PI 37:2

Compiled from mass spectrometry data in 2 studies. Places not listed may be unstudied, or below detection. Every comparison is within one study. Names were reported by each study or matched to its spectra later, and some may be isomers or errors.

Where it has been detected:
- adrenal gland (Mus musculus) | 1 study
- ear skin (Mus musculus) | 1 study
- liver (Mus musculus) | 1 study
- skeletal muscle (Mus musculus) | 1 study
- small intestine (Mus musculus) | 1 study
- heart (Mus musculus) | 1 study

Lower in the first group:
- high fat diet vs control diet, in CHCHD10 S55L heterozygous mice — heart of 75-day-old mice — 2.2x (n=8)